BCNT2 (Bucentaur-2) in Bos taurus

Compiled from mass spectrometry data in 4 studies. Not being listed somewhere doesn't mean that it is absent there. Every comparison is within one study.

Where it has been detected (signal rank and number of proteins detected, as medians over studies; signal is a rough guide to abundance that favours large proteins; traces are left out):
- kidney; #900 of 5200 (1 study)
- blastocyst; #810 of 2300 (1 study)
- arcuate nucleus; #1200 of 4300 (1 study)
- myoblasts; #1500 of 4800 (1 study)